**rplN 50S ribosomal protein L14, Azotobacter vinelandii**

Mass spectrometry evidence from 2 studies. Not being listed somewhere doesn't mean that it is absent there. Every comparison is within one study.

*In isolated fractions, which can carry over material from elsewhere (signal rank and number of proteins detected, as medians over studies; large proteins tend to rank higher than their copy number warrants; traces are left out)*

cultured cells, partially purified extract — #67 of 1300 (1 study)
cultured cells, outer membrane — #56 of 430 (1 study)
cultured cells, cytoplasm — #100 of 750 (1 study)